# HNRNPH2 Heterogeneous nuclear ribonucleoprotein H2, Homo sapiens [P55795] (entries 1 to 244 of 979)

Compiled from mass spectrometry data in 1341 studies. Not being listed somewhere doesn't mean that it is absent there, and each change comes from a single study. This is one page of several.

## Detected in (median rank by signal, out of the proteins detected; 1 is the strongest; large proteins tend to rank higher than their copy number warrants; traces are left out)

• ileal surface epithelium  rank 17 of 1100 (1 study)
• endometrium  rank 120 of 4000 (1 study)
• DKFZ-BT66 cells  rank 150 of 5700 (1 study)
• DKFZ-BT40 cells  rank 160 of 5600 (1 study)
• NCI-H660 cells  rank 220 of 9500 (1 study)
• Purkinje cells  rank 150 of 3400 (1 study)
• prostate cancer organoids  rank 220 of 7100 (1 study)
• pancreatic neuroendocrine neoplasm  rank 230 of 7000 (1 study)
• naive pluripotent stem cells  rank 200 of 4300 (1 study)
• HSC-6 cells  rank 190 of 3200 (1 study)
• decidua  rank 160 of 1900 (1 study)
• SiHa cells  rank 140 of 1400 (1 study)
• adrenal gland  rank 340 of 6300 (3 studies, 330 to 2900)
• C-33 A cells  rank 160 of 1400 (1 study)
• MAST109 cells  rank 430 of 8700 (1 study)
• KBM-7 cells  rank 400 of 7500 (1 study)
• cancer-associated fibroblasts  rank 400 of 6700 (2 studies, 240 to 550)
• dentate gyrus  rank 340 of 4900 (1 study)
• Mast97 cells  rank 460 of 8700 (1 study)
• intermediate monocytes  rank 320 of 4100 (1 study)
• KCNR cells  rank 480 of 8700 (1 study)
• OPM-2 cells  rank 460 of 8100 (1 study)
• pancreatic β-like cell spheroids  rank 270 of 2400 (1 study)
• H460 cells  rank 380 of 4800 (2 studies, 360 to 410)
• occipital cortex  rank 340 of 3800 (1 study)
• iPSC-derived astrocytes (Homo sapiens with JC polyomavirus)  rank 480 of 7600 (1 study)
• cardiac endothelial cells  rank 520 of 8400 (1 study)
• iPSC-derived endothelial cells  rank 470 of 6700 (1 study)
• liver endothelial cells  rank 540 of 8400 (1 study)
• Flp-In 293 cells  rank 540 of 7700 (1 study)
• MO3.13 cells  rank 270 of 1800 (4 studies, 120 to 1300)
• kidney endothelial cells  rank 580 of 8500 (1 study)
• brain endothelial cells  rank 590 of 8500 (1 study)
• Merkel cell carcinoma xenograft tumor (Homo sapiens with Mus musculus)  rank 660 of 11000 (1 study)
• lung endothelial cells  rank 600 of 8500 (1 study)
• CD8+ T cell clones  rank 350 of 2800 (1 study)
• SCC-25 cells  rank 380 of 3300 (1 study)
• blood outgrowth endothelial cells  rank 610 of 8300 (1 study)
• articular chondrocytes  rank 580 of 7200 (1 study)
• H1975 cells  rank 380 of 3000 (1 study)
• MCF7-TR cells  rank 390 of 3100 (1 study)
• tonsil  rank 430 of 3600 (2 studies, 220 to 630)
• lung adenocarcinoma cells  rank 600 of 7100 (2 studies, 360 to 840)
• NALM-6 cells  rank 640 of 8100 (1 study)
• LP-1 cells  rank 660 of 8100 (1 study)
• lymph node  rank 350 of 2000 (1 study)
• NBL-S cells  rank 490 of 3900 (1 study)
• BE(2)-C cells  rank 590 of 5400 (2 studies, 520 to 650)
• HCA2 fibroblasts  rank 360 of 2000 (1 study)
• neurons  rank 620 of 5800 (1 study)
• low-grade serous ovarian cancer cells  rank 490 of 3400 (1 study)
• iPSC-derived cortical neurons  rank 630 of 5500 (2 studies, 340 to 910)
• brain organoids (Homo sapiens with Oropouche virus)  rank 630 of 5200 (1 study)
• peripheral blood leukocytes  rank 560 of 4100 (1 study)
• medulloblastoma  rank 780 of 7700 (2 studies, 740 to 820)
• iPSC-derived astrocytes  rank 740 of 6800 (4 studies, 620 to 1000)
• RPMI-8226 cells  rank 620 of 4900 (3 studies, 390 to 1300)
• iPSC-derived cardiac cells  rank 750 of 6800 (1 study)
• myospheres  rank 450 of 2500 (1 study)
• BT40 cells  rank 620 of 4600 (1 study)
• HK-2 cells  rank 620 of 4600 (2 studies, 240 to 1000)
• HMC3 cells  rank 830 of 8100 (2 studies, 510 to 1100)
• tumor-associated macrophages  rank 630 of 4700 (2 studies, 110 to 1200)
• cytotrophoblast progenitor cells  rank 500 of 2900 (1 study)
• medulloblastoma tumor  rank 850 of 8300 (1 study)
• peripheral blood AML blasts  rank 700 of 5500 (1 study)
• parietal cortex  rank 570 of 3700 (1 study)
• ovarian tumor  rank 810 of 7300 (3 studies, 800 to 1200)
• AML blasts  rank 720 of 5800 (2 studies, 680 to 770)
• enteroids  rank 760 of 6300 (1 study)
• cardiac microtissue  rank 550 of 3300 (1 study)
• cardiac organoids  rank 700 of 5200 (2 studies, 610 to 790)
• pluripotent stem cell-derived neurons  rank 620 of 4100 (1 study)
• iPSC-derived neural cells  rank 890 of 8300 (1 study)
• metastatic pancreatic ductal adenocarcinoma tumor  rank 820 of 7000 (1 study)
• gingiva  rank 370 of 1400 (1 study)
• U-87 MG cells  rank 850 of 7400 (3 studies, 560 to 1800)
• double-positive cells  rank 750 of 5800 (1 study)
• retinal pigment epithelium  rank 840 of 7100 (1 study)
• GSC456 glioblastoma stem cells  rank 840 of 7000 (1 study)
• acute myeloid leukemia cells  rank 660 of 4300 (1 study)
• SK-MEL-239 cells  rank 690 of 4700 (1 study)
• iPSC-derived cardiomyocytes  rank 690 of 4600 (8 studies, middle half 600 to 800)
• SEM cells  rank 920 of 8100 (1 study)
• lung fibroblasts on scaffold  rank 200 of 390 (1 study)
• N/TERT-1 keratinocytes  rank 860 of 6900 (1 study)
• jejunal enteroids  rank 850 of 6700 (1 study)
• temporal cortex  rank 720 of 4800 (2 studies, 470 to 970)
• SK-OV-3 cells  rank 650 of 3900 (5 studies, 550 to 2000)
• jejunal mucosa  rank 840 of 6400 (1 study)
• H1944 cells  rank 550 of 2700 (1 study)
• SW620 cells  rank 860 of 6500 (5 studies, 680 to 930)
• peripheral blood leukemia cells  rank 800 of 5600 (3 studies, 640 to 810)
• colon organoids  rank 740 of 4800 (2 studies, 450 to 1000)
• retina  rank 680 of 4100 (2 studies, 270 to 1100)
• ARPE-19 cells  rank 870 of 6600 (2 studies, 220 to 1500)
• stratum corneum  rank 640 of 3500 (1 study)
• VL-17A cells  rank 850 of 6100 (1 study)
• LGG275 astrocytoma cells  rank 790 of 5300 (1 study)
• cholangiocytes  rank 940 of 7500 (1 study)
• MCF-7 cells  rank 710 of 4200 (35 studies, middle half 490 to 1200)
• anus  rank 560 of 2600 (1 study)
• ovary  rank 660 of 3600 (2 studies, 420 to 910)
• BJ fibroblasts  rank 550 of 2500 (1 study)
• neural stem cell spheroids  rank 570 of 2600 (1 study)
• pancreatic islets  rank 760 of 4700 (3 studies, 330 to 820)
• myotubes  rank 680 of 3700 (2 studies, 460 to 890)
• intestinal organoid monolayers (Homo sapiens with microbial community)  rank 890 of 6300 (1 study)
• iPSC-derived dopaminergic neurons  rank 1100 of 8800 (1 study)
• 1411H cells  rank 510 of 2100 (1 study)
• jejunal enterocytes  rank 880 of 6200 (1 study)
• mature monocyte-derived dendritic cells (Homo sapiens with human herpesvirus 2)  rank 700 of 3800 (1 study)
• skin organoid epidermis  rank 950 of 7100 (1 study)
• skin tumor  rank 920 of 6500 (1 study)
• appendix  rank 510 of 2000 (1 study)
• HEK293 Flp-In cells  rank 1000 of 8400 (1 study)
• mature monocyte-derived dendritic cells  rank 700 of 3800 (1 study)
• iPSC-derived midbrain dopaminergic neurons  rank 940 of 6800 (2 studies, 910 to 980)
• Calu-3 cells  rank 990 of 7400 (2 studies, 950 to 1000)
• pancreatic stroma  rank 840 of 5300 (1 study)
• temporal lobe  rank 700 of 3800 (1 study)
• iPSC-derived midbrain progenitor cells  rank 940 of 6700 (1 study)
• hippocampal graft (Homo sapiens with Mus musculus)  rank 1000 of 7600 (1 study)
• monocyte-derived mature dendritic cells (Homo sapiens with Human alphaherpesvirus 2)  rank 720 of 3900 (1 study)
• epiretinal membrane  rank 400 of 1200 (1 study)
• intestinal epithelial cell monolayers  rank 860 of 5500 (1 study)
• SH-SY5Y cells  rank 1000 of 7100 (15 studies, middle half 610 to 2000)
• craniopharyngioma  rank 710 of 3600 (1 study)
• monocyte-derived macrophages  rank 840 of 5000 (8 studies, middle half 420 to 1100)
• seminal vesicle  rank 510 of 1800 (1 study)
• stem cell-derived islets  rank 810 of 4700 (1 study)
• memory T cells  rank 880 of 5500 (1 study)
• OECM-1 cells  rank 970 of 6700 (1 study)
• monocyte-derived mature dendritic cells (Homo sapiens with Human alphaherpesvirus 1)  rank 740 of 3900 (1 study)
• prostate  rank 600 of 2500 (3 studies, 530 to 900)
• A549 cells (Homo sapiens with Influenza A virus)  rank 1000 of 7100 (4 studies, 360 to 1400)
• macrophages  rank 720 of 3600 (2 studies, 500 to 940)
• iPSC-derived neurons  rank 980 of 6800 (6 studies, 420 to 2600)
• endothelial colony forming cells  rank 1100 of 8300 (1 study)
• H9 embryonic stem cells  rank 810 of 4600 (1 study)
• neural progenitor cells  rank 920 of 5700 (5 studies, 280 to 1800)
• monocyte-derived mature dendritic cells  rank 750 of 3900 (1 study)
• IMR-32 cells  rank 680 of 3200 (1 study)
• lentoid bodies  rank 1100 of 8700 (1 study)
• hTERT RPE-1 cells  rank 1100 of 7800 (2 studies, 640 to 1500)
• LS1034 cells  rank 1100 of 7900 (1 study)
• coronary artery smooth muscle cells  rank 740 of 3600 (2 studies, 570 to 900)
• H4 cells  rank 880 of 5100 (1 study)
• BT-549 cells  rank 940 of 5900 (4 studies, 400 to 2400)
• GAMG cells  rank 1000 of 7000 (2 studies, 380 to 1700)
• HEL cells  rank 920 of 5500 (1 study)
• A549-hACE2 cells  rank 1000 of 6700 (1 study)
• head and neck squamous cell carcinoma tumor  rank 1200 of 9200 (1 study)
• LNCaP cells  rank 970 of 6000 (7 studies, 320 to 1700)
• colon cancer cells  rank 980 of 6100 (1 study)
• iPSC-derived podocytes  rank 730 of 3400 (1 study)
• prefrontal cortex  rank 890 of 5000 (2 studies, 840 to 940)
• mature monocyte-derived dendritic cells (Homo sapiens with human herpesvirus 1)  rank 770 of 3800 (1 study)
• LS174T cells  rank 870 of 4700 (2 studies, 760 to 980)
• epidermis of skin equivalent  rank 770 of 3700 (1 study)
• astrocytes (Homo sapiens with Human immunodeficiency virus 1 with Severe acute respiratory syndrome coronavirus 2)  rank 950 of 5600 (1 study)
• neural stem cells  rank 1200 of 8400 (2 studies, 440 to 1900)
• HSMM-C3 cells  rank 820 of 4100 (1 study)
• colorectal cancer organoids  rank 1000 of 6200 (3 studies, 930 to 1800)
• thyroid  rank 560 of 1900 (3 studies, 290 to 650)
• differentiated SH-SY5Y cells  rank 470 of 1300 (1 study)
• pluripotent stem cells  rank 960 of 5600 (1 study)
• A549-hACE2 cells (Homo sapiens with Severe acute respiratory syndrome coronavirus 2)  rank 1100 of 6700 (1 study)
• SW48 cells  rank 750 of 3400 (1 study)
• KYSE-270 cells  rank 1200 of 8300 (1 study)
• NLF cells  rank 780 of 3600 (1 study)
• Huh1 cells  rank 1000 of 5900 (2 studies, 420 to 1600)
• intestine  rank 670 of 2600 (1 study)
• SK-N-SH cells (Homo sapiens with Severe acute respiratory syndrome coronavirus 2)  rank 900 of 4600 (1 study)
• HaCaT cells  rank 660 of 2500 (9 studies, middle half 570 to 1800)
• thoracic aorta  rank 1100 of 6800 (1 study)
• cortical neurons  rank 610 of 2200 (1 study)
• liver metastasis  rank 1100 of 7000 (1 study)
• IMR-90 cells  rank 1200 of 7500 (1 study)
• mammary gland  rank 410 of 950 (1 study)
• 293T cells (Homo sapiens with Severe acute respiratory syndrome coronavirus 2)  rank 1200 of 7600 (1 study)
• kidney tubulointerstitium  rank 1100 of 6800 (1 study)
• tumor  rank 1100 of 6200 (1 study)
• HEK293T cells (Homo sapiens with Severe acute respiratory syndrome coronavirus 2)  rank 980 of 5200 (1 study)
• pancreatic duct-like organoids  rank 970 of 5200 (2 studies, 840 to 1100)
• SCaBER cells  rank 1000 of 5400 (1 study)
• meibomian gland carcinoma cells  rank 830 of 3800 (1 study)
• Calu-3 cells (Homo sapiens with Severe acute respiratory syndrome coronavirus 2)  rank 1200 of 7400 (4 studies, 940 to 2100)
• pericytes  rank 1100 of 6500 (1 study)
• CD34+ bone marrow cells  rank 880 of 4100 (1 study)
• coronary artery endothelial cells  rank 860 of 3900 (4 studies, 500 to 1200)
• HCCLM3 cells  rank 1100 of 5800 (1 study)
• HBEC3-KT cells  rank 940 of 4600 (1 study)
• pericytes (Homo sapiens with Severe acute respiratory syndrome coronavirus 2)  rank 1100 of 6500 (1 study)
• thymus  rank 770 of 3100 (1 study)
• prostate cancer cells  rank 940 of 4500 (4 studies, 820 to 980)
• pericytes (Homo sapiens with Human immunodeficiency virus 1 with Severe acute respiratory syndrome coronavirus 2)  rank 1100 of 6500 (1 study)
• Ewing sarcoma xenograft tumors (Homo sapiens with Mus musculus)  rank 1000 of 5600 (1 study)
• NCI-H2030 cells  rank 1100 of 5600 (2 studies, 950 to 1200)
• trophoblast stem cells  rank 1000 of 5200 (2 studies, 830 to 1200)
• proximal tubular epithelial cells  rank 1100 of 6400 (1 study)
• interventricular septum  rank 1000 of 5400 (1 study)
• mobilized peripheral blood CD34+ cells  rank 1300 of 8300 (1 study)
• AsPC-1 cells  rank 890 of 4000 (3 studies, 880 to 2400)
• HEK293T cells  rank 1000 of 5200 (47 studies, middle half 730 to 1500)
• SK-N-SH cells  rank 810 of 3300 (1 study)
• AC16 cells  rank 1100 of 6500 (2 studies, 870 to 1400)
• AMO-1 cells  rank 890 of 3900 (2 studies, 550 to 1200)
• HAP1 cells  rank 1200 of 7000 (12 studies, middle half 640 to 1500)
• NCI-H1975 cells  rank 1100 of 5500 (2 studies, 1000 to 1100)
• Panc-1 cells  rank 1100 of 5600 (8 studies, middle half 760 to 1400)
• KM12C cells  rank 1200 of 6800 (1 study)
• induced neurons  rank 1100 of 5900 (5 studies, 12 to 1600)
• Hep3B2.1-7 cells  rank 1200 of 6600 (1 study)
• placental villi  rank 820 of 3200 (1 study)
• OMM2.3 cells  rank 820 of 3300 (1 study)
• cartilage chondrocytes  rank 800 of 3100 (1 study)
• cortical plate  rank 730 of 2600 (1 study)
• iPSC-derived microglia  rank 1000 of 4800 (4 studies, 480 to 1400)
• SK-HEP-1 cells  rank 880 of 3600 (1 study)
• JHOC-5 cells  rank 1200 of 6900 (2 studies, 770 to 1600)
• A375R cells  rank 1100 of 5600 (1 study)
• paraganglioma  rank 860 of 3500 (1 study)
• H1299 cells  rank 1100 of 5900 (2 studies, 580 to 1700)
• trophectoderm-like cells  rank 1400 of 8600 (1 study)
• monocytes  rank 800 of 3000 (3 studies, 460 to 840)
• T-ALL cells  rank 1000 of 4800 (2 studies, 840 to 1200)
• 293T cells  rank 1100 of 5400 (2 studies, 990 to 1200)
• chorionic villi  rank 570 of 1500 (1 study)
• WPMY-1 cells  rank 820 of 3100 (1 study)
• LS180 cells  rank 1500 of 11000 (1 study)
• HMy2.C1R cells  rank 1300 of 7700 (1 study)
• patient-derived glioblastoma cells  rank 940 of 4100 (1 study)
• lung  rank 840 of 3200 (10 studies, middle half 810 to 1300)
• HMEC-1 cells  rank 860 of 3300 (1 study)
• organotypic epidermis  rank 1200 of 6700 (1 study)
• brainstem organoids  rank 820 of 3000 (1 study)
• naive T cells  rank 1100 of 5400 (1 study)
• KM12SM cells  rank 1200 of 6700 (1 study)
• Ewing sarcoma cells  rank 1300 of 7300 (1 study)
• glioma stem cells  rank 1300 of 7000 (3 studies, 920 to 2200)
• breast tumor  rank 960 of 4100 (7 studies, 54 to 2700)
• saliva (microbial community with Homo sapiens)  rank 500 of 1100 (1 study)
• NCI-H1568 cells  rank 1300 of 7200 (1 study)